**PEX5 – Peroxisomal targeting signal 1 receptor, Gallus gallus**

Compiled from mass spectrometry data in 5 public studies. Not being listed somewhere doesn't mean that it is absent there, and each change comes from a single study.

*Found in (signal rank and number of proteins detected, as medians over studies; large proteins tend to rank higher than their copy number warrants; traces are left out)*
• liver — no. 230 of 5300 (1 study)
• brain — no. 2000 of 6300 (1 study)
• DT40 cells — no. 2300 of 6100 (1 study)
• chondrogenic micromass culture — no. 4000 of 5900 (1 study)

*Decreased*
• chondrogenic micromass cultures from chicken embryonic limb bud chondroprogenitor cells; day 6 vs day 1 of chondrogenic culture: quantified only in Day 1 (n=3)

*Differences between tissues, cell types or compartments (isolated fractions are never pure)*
• Gallus gallus embryo cells; migrasomes (trypsin) vs cell body: 2.2-fold higher (n=2)